Extruded versus raw polished quinoa grain proteins under organic farming (Chenopodium quinoa) (1 to 165 of 330)

Here, organically grown white quinoa (Salcedo variety) fertilized with bokashi was compared as raw polished grain and as grain extruded through a heated twin-screw extruder reaching about 125 °C. Proteins from both were dissolved at pH 10, precipitated at pH 5 and analysed by label-free LC-MS/MS. Extrusion denatures most proteins, so much less of them can be recovered by this extraction.

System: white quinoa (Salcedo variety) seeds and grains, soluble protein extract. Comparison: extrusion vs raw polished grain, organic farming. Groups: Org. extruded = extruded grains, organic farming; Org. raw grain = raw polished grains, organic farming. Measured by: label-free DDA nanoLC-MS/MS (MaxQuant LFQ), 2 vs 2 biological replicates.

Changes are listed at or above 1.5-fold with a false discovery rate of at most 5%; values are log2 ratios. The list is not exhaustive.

Of 739 proteins tested, 193 were higher and 137 lower in “Org. extruded” than in “Org. raw grain”.

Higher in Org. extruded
{"id": "XP_021743171.1", "protein": "late embryogenesis abundant protein ECP63-like", "log2_ratio": "+5.4", "replicates_agreeing": "2/2", "q": 0.0006}
{"id": "XP_021776189.1", "protein": "cytochrome c-like", "log2_ratio": "+5.3", "replicates_agreeing": "2/2", "q": 0.001}
{"id": "XP_021722256.1", "protein": "uncharacterized protein LOC110689762", "log2_ratio": "+5.2", "replicates_agreeing": "2/2", "q": 0.0006}
{"id": "XP_021756956.1", "protein": "late embryogenesis abundant protein D-29-like", "log2_ratio": "+5.2", "replicates_agreeing": "2/2", "q": 0.0006}
{"id": "XP_021726411.1", "protein": "late embryogenesis abundant protein At3g53040-like", "log2_ratio": "+5.2", "replicates_agreeing": "2/2", "q": 0.002}
{"id": "XP_021763127.1", "protein": "granule-bound starch synthase 1, chloroplastic/amyloplastic-like", "log2_ratio": "+5.0", "replicates_agreeing": "2/2", "q": 0.0006}
{"id": "XP_021775048.1", "protein": "granule-bound starch synthase 1, chloroplastic/amyloplastic-like", "log2_ratio": "+4.9", "replicates_agreeing": "2/2", "q": 0.0006}
{"id": "XP_021737796.1", "protein": "late embryogenesis abundant protein ECP63-like isoform X2", "log2_ratio": "+4.9", "replicates_agreeing": "2/2", "q": 0.0006}
{"id": "XP_021752787.1", "protein": "late embryogenesis abundant protein D-29-like", "log2_ratio": "+4.7", "replicates_agreeing": "2/2", "q": 0.0006}
{"id": "XP_021731883.1", "protein": "late embryogenesis abundant protein Dc3-like", "log2_ratio": "+4.4", "replicates_agreeing": "2/2", "q": 0.002}
{"id": "XP_021725570.1", "protein": "acyl-CoA-binding protein-like", "log2_ratio": "+4.3", "replicates_agreeing": "2/2", "q": 0.0007}
{"id": "XP_021726227.1", "protein": "late embryogenesis abundant protein D-29-like", "log2_ratio": "+4.2", "replicates_agreeing": "2/2", "q": 0.002}
{"id": "XP_021714577.1", "protein": "dehydrin Rab18-like", "log2_ratio": "+3.8", "replicates_agreeing": "2/2", "q": 0.002}
{"id": "XP_021773720.1", "protein": "30S ribosomal protein S20, chloroplastic-like", "log2_ratio": "+3.7", "replicates_agreeing": "2/2", "q": 0.002}
{"id": "XP_021726487.1", "protein": "auxin-repressed 12.5 kDa protein-like", "log2_ratio": "+3.6", "replicates_agreeing": "2/2", "q": 0.002}
{"id": "XP_021744729.1", "protein": "protein SLE1-like", "log2_ratio": "+3.6", "replicates_agreeing": "2/2", "q": 0.003}
{"id": "XP_021714413.1", "protein": "uncharacterized protein LOC110682390", "log2_ratio": "+3.6", "replicates_agreeing": "2/2", "q": 0.003}
{"id": "XP_021740382.1", "protein": "desiccation-related protein PCC3-06-like isoform X2", "log2_ratio": "+3.5", "replicates_agreeing": "2/2", "q": 0.002}
{"id": "XP_021717844.1", "protein": "uncharacterized protein LOC110685604", "log2_ratio": "+3.4", "replicates_agreeing": "2/2", "q": 0.002}
{"id": "XP_021768105.1", "protein": "late seed maturation protein P8B6-like", "log2_ratio": "+3.4", "replicates_agreeing": "2/2", "q": 0.01}
{"id": "XP_021717847.1", "protein": "dehydrin DHN1-like", "log2_ratio": "+3.4", "replicates_agreeing": "2/2", "q": 0.003}
{"id": "XP_021761922.1", "protein": "uncharacterized protein LOC110726743", "log2_ratio": "+3.4", "replicates_agreeing": "2/2", "q": 0.002}
{"id": "XP_021765473.1", "protein": "em-like protein GEA6", "log2_ratio": "+3.3", "replicates_agreeing": "2/2", "q": 0.002}
{"id": "XP_021721762.1", "protein": "oleosin 1-like", "log2_ratio": "+3.3", "replicates_agreeing": "2/2", "q": 0.005}
{"id": "XP_021746329.1", "protein": "probable steroid-binding protein 3", "log2_ratio": "+3.3", "replicates_agreeing": "2/2", "q": 0.009}
{"id": "XP_021768354.1", "protein": "acyl-CoA-binding protein-like", "log2_ratio": "+3.2", "replicates_agreeing": "2/2", "q": 0.002}
{"id": "XP_021755222.1", "protein": "RGG repeats nuclear RNA binding protein A-like", "log2_ratio": "+3.2", "replicates_agreeing": "2/2", "q": 0.002}
{"id": "XP_021769542.1", "protein": "protein SLE1-like", "log2_ratio": "+3.2", "replicates_agreeing": "2/2", "q": 0.03}
{"id": "XP_021773542.1", "protein": "uncharacterized protein LOC110737493", "log2_ratio": "+3.2", "replicates_agreeing": "2/2", "q": 0.002}
{"id": "XP_021756124.1", "protein": "glycine-rich cell wall structural protein 1.8-like", "log2_ratio": "+3.1", "replicates_agreeing": "2/2", "q": 0.002}
{"id": "XP_021756412.1", "protein": "RGG repeats nuclear RNA binding protein A-like", "log2_ratio": "+3.1", "replicates_agreeing": "2/2", "q": 0.002}
{"id": "XP_021758140.1", "protein": "cytochrome b-c1 complex subunit 7-2-like", "log2_ratio": "+3.1", "replicates_agreeing": "2/2", "q": 0.003}
{"id": "XP_021770377.1", "protein": "11 kDa late embryogenesis abundant protein-like", "log2_ratio": "+3.1", "replicates_agreeing": "2/2", "q": 0.002}
{"id": "XP_021730635.1", "protein": "protein MODIFIER OF SNC1 11-like", "log2_ratio": "+3.1", "replicates_agreeing": "2/2", "q": 0.004}
{"id": "XP_021735234.1", "protein": "glycine-rich cell wall structural protein-like", "log2_ratio": "+3.0", "replicates_agreeing": "2/2", "q": 0.002}
{"id": "XP_021765668.1", "protein": "late embryogenesis abundant protein 18-like", "log2_ratio": "+3.0", "replicates_agreeing": "2/2", "q": 0.01}
{"id": "XP_021738657.1", "protein": "embryogenic cell protein 40-like", "log2_ratio": "+2.9", "replicates_agreeing": "2/2", "q": 0.006}
{"id": "XP_021768170.1", "protein": "late embryogenesis abundant protein 18-like", "log2_ratio": "+2.9", "replicates_agreeing": "2/2", "q": 0.009}
{"id": "XP_021766645.1", "protein": "non-specific lipid-transfer protein-like", "log2_ratio": "+2.8", "replicates_agreeing": "2/2", "q": 0.006}
{"id": "XP_021718430.1", "protein": "nodulin-related protein 1-like", "log2_ratio": "+2.8", "replicates_agreeing": "2/2", "q": 0.003}
{"id": "XP_021724415.1", "protein": "superoxide dismutase", "log2_ratio": "+2.8", "replicates_agreeing": "2/2", "q": 0.003}
{"id": "XP_021733518.1", "protein": "uncharacterized protein At5g48480-like", "log2_ratio": "+2.7", "replicates_agreeing": "2/2", "q": 0.006}
{"id": "XP_021765815.1", "protein": "RGG repeats nuclear RNA binding protein A-like", "log2_ratio": "+2.7", "replicates_agreeing": "2/2", "q": 0.003}
{"id": "XP_021749042.1", "protein": "glycine-rich RNA-binding protein 2, mitochondrial-like", "log2_ratio": "+2.7", "replicates_agreeing": "2/2", "q": 0.01}
{"id": "XP_021750503.1", "protein": "laccase-15-like", "log2_ratio": "+2.7", "replicates_agreeing": "2/2", "q": 0.005}
{"id": "XP_021753098.1", "protein": "glycine-rich protein 2-like", "log2_ratio": "+2.6", "replicates_agreeing": "2/2", "q": 0.02}
{"id": "XP_021773041.1", "protein": "superoxide dismutase", "log2_ratio": "+2.6", "replicates_agreeing": "2/2", "q": 0.01}
{"id": "XP_021724166.1", "protein": "uncharacterized protein At5g39570-like", "log2_ratio": "+2.6", "replicates_agreeing": "2/2", "q": 0.002}
{"id": "XP_021748337.1", "protein": "subtilisin-like protease SBT3.6", "log2_ratio": "+2.6", "replicates_agreeing": "2/2", "q": 0.003}
{"id": "XP_021757241.1", "protein": "nodulin-related protein 1-like", "log2_ratio": "+2.5", "replicates_agreeing": "2/2", "q": 0.005}
{"id": "XP_021747316.1", "protein": "60S ribosomal protein L22-3", "log2_ratio": "+2.5", "replicates_agreeing": "2/2", "q": 0.005}
{"id": "XP_021730489.1", "protein": "probable carboxylesterase 1", "log2_ratio": "+2.5", "replicates_agreeing": "2/2", "q": 0.03}
{"id": "XP_021742252.1", "protein": "serine/arginine-rich splicing factor RSZ22-like", "log2_ratio": "+2.4", "replicates_agreeing": "2/2", "q": 0.004}
{"id": "XP_021731544.1", "protein": "embryogenic cell protein 40-like", "log2_ratio": "+2.4", "replicates_agreeing": "2/2", "q": 0.003}
{"id": "XP_021762288.1", "protein": "mitochondrial outer membrane protein porin of 34 kDa-like", "log2_ratio": "+2.4", "replicates_agreeing": "2/2", "q": 0.01}
{"id": "XP_021716118.1", "protein": "sucrose synthase-like", "log2_ratio": "+2.4", "replicates_agreeing": "2/2", "q": 0.003}
{"id": "XP_021730097.1", "protein": "uncharacterized protein LOC110697064 isoform X4", "log2_ratio": "+2.3", "replicates_agreeing": "2/2", "q": 0.003}
{"id": "XP_021747601.1", "protein": "uncharacterized protein LOC110713466", "log2_ratio": "+2.3", "replicates_agreeing": "2/2", "q": 0.01}
{"id": "XP_021717409.1", "protein": "seed biotin-containing protein SBP65-like", "log2_ratio": "+2.3", "replicates_agreeing": "2/2", "q": 0.005}
{"id": "XP_021752156.1", "protein": "oleosin 1-like", "log2_ratio": "+2.2", "replicates_agreeing": "2/2", "q": 0.003}
{"id": "XP_021769286.1", "protein": "40S ribosomal protein S21-like", "log2_ratio": "+2.1", "replicates_agreeing": "2/2", "q": 0.005}

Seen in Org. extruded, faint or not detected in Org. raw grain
{"id": "XP_021775611.1", "name": "glycine-rich protein 2-like", "replicates_detected": "2/2"}
{"id": "XP_021773491.1", "name": "uncharacterized protein At2g27730, mitochondrial-like", "replicates_detected": "2/2"}
{"id": "XP_021758039.1", "name": "early nodulin-like protein 3", "replicates_detected": "2/2"}
{"id": "XP_021772887.1", "name": "desiccation-related protein PCC13-62-like", "replicates_detected": "2/2"}
{"id": "XP_021716198.1", "name": "THO complex subunit 4B-like isoform X2", "replicates_detected": "2/2"}
{"id": "XP_021737967.1", "name": "MFP1 attachment factor 1-like", "replicates_detected": "2/2"}
{"id": "XP_021728618.1", "name": "germin-like protein", "replicates_detected": "2/2"}
{"id": "XP_021723218.1", "name": "non-specific lipid-transfer protein 1-like", "replicates_detected": "2/2"}
{"id": "XP_021748900.1", "name": "uncharacterized protein LOC110714654", "replicates_detected": "2/2"}
{"id": "XP_021740193.1", "name": "serine/arginine-rich splicing factor SC35-like", "replicates_detected": "2/2"}
{"id": "XP_021775782.1", "name": "eukaryotic translation initiation factor 4B3", "replicates_detected": "2/2"}
{"id": "XP_021714193.1", "name": "gibberellin-regulated protein 14-like", "replicates_detected": "2/2"}
{"id": "XP_021726618.1", "name": "uncharacterized protein LOC110693755", "replicates_detected": "2/2"}
{"id": "XP_021746153.1", "name": "mitochondrial outer membrane protein porin of 36 kDa", "replicates_detected": "2/2"}
{"id": "XP_021731996.1", "name": "30S ribosomal protein S17, chloroplastic-like", "replicates_detected": "2/2"}
{"id": "XP_021723225.1", "name": "non-specific lipid-transfer protein-like", "replicates_detected": "2/2"}
{"id": "XP_021740753.1", "name": "protein CWC15 homolog", "replicates_detected": "2/2"}
{"id": "XP_021733311.1", "name": "methyl-CpG-binding domain-containing protein 4-like", "replicates_detected": "2/2"}
{"id": "XP_021714810.1", "name": "uncharacterized protein LOC110682782", "replicates_detected": "2/2"}
{"id": "XP_021773139.1", "name": "pathogenesis-related protein PR-4-like", "replicates_detected": "2/2"}
{"id": "XP_021748146.1", "name": "MICOS complex subunit Mic10-like", "replicates_detected": "2/2"}
{"id": "XP_021764874.1", "name": "cytochrome b-c1 complex subunit 9-like", "replicates_detected": "2/2"}
{"id": "XP_021734856.1", "name": "inhibitor of trypsin and hageman factor-like", "replicates_detected": "2/2"}
{"id": "XP_021725560.1", "name": "UBP1-associated protein 2C-like", "replicates_detected": "2/2"}
{"id": "XP_021771937.1", "name": "serine/arginine-rich SC35-like splicing factor SCL33 isoform X2", "replicates_detected": "2/2"}
{"id": "XP_021739940.1", "name": "uncharacterized protein LOC110706342", "replicates_detected": "2/2"}
{"id": "XP_021722307.1", "name": "serine/arginine-rich splicing factor RS2Z32-like isoform X2", "replicates_detected": "2/2"}
{"id": "XP_021772854.1", "name": "dormancy-associated protein homolog 3-like isoform X4", "replicates_detected": "2/2"}
{"id": "XP_021771629.1", "name": "glycine-rich RNA-binding protein RZ1A-like", "replicates_detected": "2/2"}
{"id": "XP_021718211.1", "name": "protein decapping 5-like", "replicates_detected": "2/2"}
{"id": "XP_021753484.1", "name": "NADH dehydrogenase [ubiquinone] 1 beta subcomplex subunit 9-like", "replicates_detected": "2/2"}
{"id": "XP_021723270.1", "name": "uncharacterized protein LOC110690704", "replicates_detected": "2/2"}
{"id": "XP_021773156.1", "name": "protein FAM192A-like", "replicates_detected": "2/2"}
{"id": "XP_021739038.1", "name": "far upstream element-binding protein 1-like", "replicates_detected": "2/2"}
{"id": "XP_021776250.1", "name": "costars family protein-like", "replicates_detected": "2/2"}
{"id": "XP_021765148.1", "name": "protein phosphatase inhibitor 2-like isoform X1", "replicates_detected": "2/2"}
{"id": "XP_021725562.1", "name": "deoxyuridine 5-triphosphate nucleotidohydrolase", "replicates_detected": "2/2"}
{"id": "XP_021757776.1", "name": "granule-bound starch synthase 1, chloroplastic/amyloplastic-like", "replicates_detected": "2/2"}
{"id": "XP_021753465.1", "name": "uncharacterized protein LOC110718853", "replicates_detected": "2/2"}
{"id": "XP_021714409.1", "name": "uncharacterized protein LOC110682385", "replicates_detected": "2/2"}
{"id": "XP_021739248.1", "name": "60S ribosomal protein L6-like", "replicates_detected": "2/2"}
{"id": "XP_021758313.1", "name": "uncharacterized protein LOC110723278", "replicates_detected": "2/2"}
{"id": "XP_021748340.1", "name": "cytochrome b5-like", "replicates_detected": "2/2"}

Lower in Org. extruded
{"gene_or_accession": "XP_021714847.1", "protein": "uncharacterized oxidoreductase At4g09670-like", "log2_ratio": -6.4, "replicates_agreeing": "2/2", "q": 0.003}
{"gene_or_accession": "XP_021738270.1", "protein": "glutamate dehydrogenase B-like", "log2_ratio": -5.5, "replicates_agreeing": "2/2", "q": 0.002}
{"gene_or_accession": "XP_021719014.1", "protein": "betaine aldehyde dehydrogenase, chloroplastic-like", "log2_ratio": -4.3, "replicates_agreeing": "2/2", "q": 0.002}
{"gene_or_accession": "XP_021753175.1", "protein": "uncharacterized protein LOC110718615", "log2_ratio": -4.3, "replicates_agreeing": "2/2", "q": 0.0009}
{"gene_or_accession": "XP_021766382.1", "protein": "ribose-phosphate pyrophosphokinase 4", "log2_ratio": -4.1, "replicates_agreeing": "2/2", "q": 0.001}
{"gene_or_accession": "XP_021716581.1", "protein": "40S ribosomal protein SA-like", "log2_ratio": -4.0, "replicates_agreeing": "2/2", "q": 0.03}
{"gene_or_accession": "XP_021767383.1", "protein": "UDP-D-apiose/UDP-D-xylose synthase 2", "log2_ratio": -3.9, "replicates_agreeing": "2/2", "q": 0.001}
{"gene_or_accession": "XP_021725561.1", "protein": "glucose-6-phosphate isomerase, cytosolic", "log2_ratio": -3.5, "replicates_agreeing": "2/2", "q": 0.01}
{"gene_or_accession": "YP_009380137.1", "protein": "AtpB (chloroplast)", "log2_ratio": -3.4, "replicates_agreeing": "2/2", "q": 0.02}
{"gene_or_accession": "XP_021715774.1", "protein": "leukotriene A-4 hydrolase homolog", "log2_ratio": -3.3, "replicates_agreeing": "2/2", "q": 0.005}
{"gene_or_accession": "XP_021715650.1", "protein": "putative phosphatidylglycerol/phosphatidylinositol transfer protein DDB_G0282179", "log2_ratio": -3.3, "replicates_agreeing": "2/2", "q": 0.003}
{"gene_or_accession": "XP_021765715.1", "protein": "2-Cys peroxiredoxin BAS1, chloroplastic-like isoform X2", "log2_ratio": -3.2, "replicates_agreeing": "2/2", "q": 0.003}
{"gene_or_accession": "XP_021721252.1", "protein": "5-methyltetrahydropteroyltriglutamate--homocysteine methyltransferase-like", "log2_ratio": -3.0, "replicates_agreeing": "2/2", "q": 0.002}
{"gene_or_accession": "XP_021747433.1", "protein": "ATP synthase subunit beta, mitochondrial", "log2_ratio": -3.0, "replicates_agreeing": "2/2", "q": 0.002}
{"gene_or_accession": "XP_021728234.1", "protein": "uncharacterized protein LOC110695289", "log2_ratio": -2.9, "replicates_agreeing": "2/2", "q": 0.005}
{"gene_or_accession": "XP_021760134.1", "protein": "RNA-binding protein CP29B, chloroplastic-like", "log2_ratio": -2.8, "replicates_agreeing": "2/2", "q": 0.002}
{"gene_or_accession": "XP_021744726.1", "protein": "ERBB-3 BINDING PROTEIN 1", "log2_ratio": -2.8, "replicates_agreeing": "2/2", "q": 0.005}
{"gene_or_accession": "XP_021731294.1", "protein": "aldose reductase-like", "log2_ratio": -2.8, "replicates_agreeing": "2/2", "q": 0.006}
{"gene_or_accession": "XP_021742475.1", "protein": "NADPH-dependent aldehyde reductase 1, chloroplastic-like", "log2_ratio": -2.8, "replicates_agreeing": "2/2", "q": 0.003}
{"gene_or_accession": "XP_021753882.1", "protein": "pyruvate decarboxylase 2", "log2_ratio": -2.7, "replicates_agreeing": "2/2", "q": 0.02}
{"gene_or_accession": "XP_021736222.1", "protein": "alpha-galactosidase-like", "log2_ratio": -2.6, "replicates_agreeing": "2/2", "q": 0.03}
{"gene_or_accession": "XP_021719205.1", "protein": "malate dehydrogenase, mitochondrial-like", "log2_ratio": -2.6, "replicates_agreeing": "2/2", "q": 0.006}
{"gene_or_accession": "XP_021713634.1", "protein": "eukaryotic translation initiation factor 3 subunit C-like", "log2_ratio": -2.6, "replicates_agreeing": "2/2", "q": 0.01}
{"gene_or_accession": "XP_021731972.1", "protein": "heat shock 70 kDa protein 14-like", "log2_ratio": -2.6, "replicates_agreeing": "2/2", "q": 0.003}
{"gene_or_accession": "XP_021743650.1", "protein": "glucose-6-phosphate isomerase 1, chloroplastic-like", "log2_ratio": -2.6, "replicates_agreeing": "2/2", "q": 0.009}
{"gene_or_accession": "XP_021721227.1", "protein": "ribonuclease TUDOR 2-like", "log2_ratio": -2.6, "replicates_agreeing": "2/2", "q": 0.005}
{"gene_or_accession": "XP_021764564.1", "protein": "NADH-cytochrome b5 reductase-like protein", "log2_ratio": -2.6, "replicates_agreeing": "2/2", "q": 0.006}
{"gene_or_accession": "XP_021774724.1", "protein": "guanosine nucleotide diphosphate dissociation inhibitor 2-like", "log2_ratio": -2.5, "replicates_agreeing": "2/2", "q": 0.03}
{"gene_or_accession": "XP_021745722.1", "protein": "adenosylhomocysteinase-like", "log2_ratio": -2.5, "replicates_agreeing": "2/2", "q": 0.005}
{"gene_or_accession": "XP_021757603.1", "protein": "6-phosphogluconate dehydrogenase, decarboxylating 2, chloroplastic", "log2_ratio": -2.5, "replicates_agreeing": "2/2", "q": 0.004}
{"gene_or_accession": "XP_021715644.1", "protein": "protein BOLA4, chloroplastic/mitochondrial-like", "log2_ratio": -2.5, "replicates_agreeing": "2/2", "q": 0.02}
{"gene_or_accession": "XP_021761282.1", "protein": "calnexin homolog", "log2_ratio": -2.4, "replicates_agreeing": "2/2", "q": 0.003}
{"gene_or_accession": "XP_021752847.1", "protein": "malate dehydrogenase, cytoplasmic", "log2_ratio": -2.4, "replicates_agreeing": "2/2", "q": 0.02}
{"gene_or_accession": "XP_021771898.1", "protein": "NADPH-dependent aldehyde reductase 1, chloroplastic-like", "log2_ratio": -2.4, "replicates_agreeing": "2/2", "q": 0.005}
{"gene_or_accession": "XP_021757183.1", "protein": "alpha-1,4-glucan-protein synthase", "log2_ratio": -2.4, "replicates_agreeing": "2/2", "q": 0.009}
{"gene_or_accession": "XP_021774813.1", "protein": "T-complex protein 1 subunit beta", "log2_ratio": -2.4, "replicates_agreeing": "2/2", "q": 0.01}
{"gene_or_accession": "XP_021774767.1", "protein": "2-alkenal reductase (NADP(+)-dependent)-like", "log2_ratio": -2.4, "replicates_agreeing": "2/2", "q": 0.003}
{"gene_or_accession": "XP_021769805.1", "protein": "aspartic proteinase A1-like", "log2_ratio": -2.3, "replicates_agreeing": "2/2", "q": 0.006}
{"gene_or_accession": "XP_021760971.1", "protein": "aldose reductase-like", "log2_ratio": -2.3, "replicates_agreeing": "2/2", "q": 0.003}
{"gene_or_accession": "XP_021761871.1", "protein": "alanine aminotransferase 2-like", "log2_ratio": -2.3, "replicates_agreeing": "2/2", "q": 0.005}
{"gene_or_accession": "XP_021757305.1", "protein": "malate dehydrogenase, glyoxysomal-like", "log2_ratio": -2.3, "replicates_agreeing": "2/2", "q": 0.02}
{"gene_or_accession": "XP_021750573.1", "protein": "pyruvate kinase, cytosolic isozyme", "log2_ratio": -2.3, "replicates_agreeing": "2/2", "q": 0.008}
{"gene_or_accession": "XP_021749331.1", "protein": "pyruvate decarboxylase 1", "log2_ratio": -2.2, "replicates_agreeing": "2/2", "q": 0.009}
{"gene_or_accession": "XP_021719844.1", "protein": "ankyrin repeat domain-containing protein 2B-like", "log2_ratio": -2.2, "replicates_agreeing": "2/2", "q": 0.006}
{"gene_or_accession": "XP_021755538.1", "protein": "leucine aminopeptidase 1-like", "log2_ratio": -2.2, "replicates_agreeing": "2/2", "q": 0.009}
{"gene_or_accession": "XP_021762739.1", "protein": "glyoxylate/succinic semialdehyde reductase 1-like", "log2_ratio": -2.2, "replicates_agreeing": "2/2", "q": 0.009}
{"gene_or_accession": "XP_021713965.1", "protein": "60S ribosomal protein L3", "log2_ratio": -2.2, "replicates_agreeing": "2/2", "q": 0.009}
{"gene_or_accession": "XP_021736717.1", "protein": "phospholipase D alpha 1-like", "log2_ratio": -2.1, "replicates_agreeing": "2/2", "q": 0.01}
{"gene_or_accession": "XP_021738936.1", "protein": "17.3 kDa class II heat shock protein-like", "log2_ratio": -2.1, "replicates_agreeing": "2/2", "q": 0.004}
{"gene_or_accession": "XP_021772961.1", "protein": "NADPH-dependent aldehyde reductase 1, chloroplastic-like", "log2_ratio": -2.1, "replicates_agreeing": "2/2", "q": 0.03}
{"gene_or_accession": "XP_021745077.1", "protein": "heat shock cognate protein 80", "log2_ratio": -2.1, "replicates_agreeing": "2/2", "q": 0.006}
{"gene_or_accession": "XP_021741246.1", "protein": "T-complex protein 1 subunit theta-like", "log2_ratio": -2.0, "replicates_agreeing": "2/2", "q": 0.02}
{"gene_or_accession": "XP_021756490.1", "protein": "sm-like protein LSM8", "log2_ratio": -2.0, "replicates_agreeing": "2/2", "q": 0.01}
{"gene_or_accession": "XP_021725179.1", "protein": "chaperonin CPN60, mitochondrial-like", "log2_ratio": -2.0, "replicates_agreeing": "2/2", "q": 0.02}
{"gene_or_accession": "XP_021773798.1", "protein": "malate dehydrogenase, mitochondrial-like", "log2_ratio": -2.0, "replicates_agreeing": "2/2", "q": 0.005}
{"gene_or_accession": "XP_021727144.1", "protein": "21 kDa seed protein-like", "log2_ratio": -2.0, "replicates_agreeing": "2/2", "q": 0.02}
{"gene_or_accession": "XP_021740712.1", "protein": "fasciclin-like arabinogalactan protein 1", "log2_ratio": -2.0, "replicates_agreeing": "2/2", "q": 0.009}
{"gene_or_accession": "XP_021771263.1", "protein": "33 kDa ribonucleoprotein, chloroplastic-like", "log2_ratio": -1.9, "replicates_agreeing": "2/2", "q": 0.009}
{"gene_or_accession": "XP_021775423.1", "protein": "glutathione S-transferase-like", "log2_ratio": -1.9, "replicates_agreeing": "2/2", "q": 0.02}
{"gene_or_accession": "XP_021764772.1", "protein": "fructose-bisphosphate aldolase 3, chloroplastic", "log2_ratio": -1.9, "replicates_agreeing": "2/2", "q": 0.006}
{"gene_or_accession": "XP_021737072.1", "protein": "uncharacterized protein LOC110703600", "log2_ratio": -1.9, "replicates_agreeing": "2/2", "q": 0.02}

Late embryogenesis abundant proteins, dehydrins and other heat-stable disordered proteins are higher after extrusion, together with granule-bound starch synthase, which may be released as starch gelatinizes. Metabolic enzymes such as glutamate dehydrogenase, betaine aldehyde dehydrogenase, glucose-6-phosphate isomerase and methionine synthase are lower. The pattern reflects which proteins survive heating in a soluble form, not changes in the grain's protein content. Each group's two replicates are repeat extractions of one grain lot, not separate plantings.